# orf19.11168 (2,4-dienoyl-CoA reductase [(3E)-enoyl-CoA-producing]) in Candida albicans

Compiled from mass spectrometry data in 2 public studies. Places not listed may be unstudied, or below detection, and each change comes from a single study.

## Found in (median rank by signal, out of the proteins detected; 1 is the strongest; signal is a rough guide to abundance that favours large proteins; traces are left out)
- cultured cells; #1800 of 3300 (1 study)
- bone marrow-derived macrophages (Mus musculus with Candida albicans); #3400 of 9300 (1 study)

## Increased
- Candida albicans SC5314 cells | YNB-NAG vs YNB minimal medium | 2.5x (n=4)